Equus caballus PSMD2 (26S proteasome non-ATPase regulatory subunit 2) [F6UQI3]

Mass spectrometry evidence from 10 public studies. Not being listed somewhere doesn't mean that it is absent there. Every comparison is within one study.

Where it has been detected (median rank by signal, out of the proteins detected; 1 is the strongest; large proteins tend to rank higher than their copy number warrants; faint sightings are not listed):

right atrium	no. 430 of 3900 (2 studies, 410 to 450)
right ventricle	no. 510 of 4600 (1 study)
myofibroblasts	no. 450 of 3200 (1 study)
left ventricle	no. 490 of 3600 (2 studies, 480 to 510)
left atrium	no. 510 of 3100 (3 studies, 400 to 610)
uterine fluid	no. 230 of 360 (1 study)
seminal plasma	no. 350 of 550 (1 study)
synovial fluid	no. 460 of 670 (1 study)
endometrium	no. 800 of 2000 (1 study)
superficial digital flexor tendon	no. 1600 of 4600 (1 study)
common digital extensor tendon	no. 1500 of 3800 (1 study)
deep digital flexor tendon	no. 1500 of 3900 (1 study)
articular cartilage	no. 2100 of 3000 (1 study)